Zinc finger protein pita (pita) in Drosophila melanogaster [Q95RQ8]

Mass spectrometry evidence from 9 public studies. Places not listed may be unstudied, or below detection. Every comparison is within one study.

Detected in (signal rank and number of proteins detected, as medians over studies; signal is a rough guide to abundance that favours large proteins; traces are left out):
- head [no. 3400 of 5800 (2 studies, 3200 to 3500)]

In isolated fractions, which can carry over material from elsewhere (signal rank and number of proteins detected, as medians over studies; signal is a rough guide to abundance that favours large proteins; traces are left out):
- Kc167 cells, nucleus [no. 100 of 3600 (1 study)]
- embryo, nuclear matrix [no. 180 of 1300 (1 study)]
- embryo, nucleus [no. 520 of 3600 (1 study)]

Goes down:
- Fl(2)d knockdown vs lacZ control knockdown — Drosophila S2R+ cells — 1.6-fold (n=4)

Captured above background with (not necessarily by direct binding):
- meta-loop anchor L34_A39 DNA vs control DNA pull-down — DNA pull-downs of in vitro assembled chromatin from Drosophila melanogaster embryo extract incubated with adult head nuclear extract — 32-fold (n=3)
- meta-loop anchor L24_A32 DNA vs control DNA pull-down — DNA pull-downs of in vitro assembled chromatin from Drosophila melanogaster embryo extract incubated with adult head nuclear extract — 2.9-fold (n=3)
- hangover-FLAG anti-FLAG IP vs untagged control anti-FLAG IP — nuclear extracts of Drosophila S2 cells — 8.4-fold (n=3)
- hangover-GFP anti-GFP IP vs untagged control anti-GFP IP — nuclear extracts of Drosophila S2 cells — 14-fold (n=3)

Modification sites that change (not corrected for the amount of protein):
- K4 SUMOylation (diGly remnant on lysine) (Q95RQ8): 6xHis-SUMO-TR pull-down vs wild-type control pull-down — ovaries of adult Drosophila melanogaster, Ni-affinity purified and K-GG enriched — 2.5-fold higher (n=3)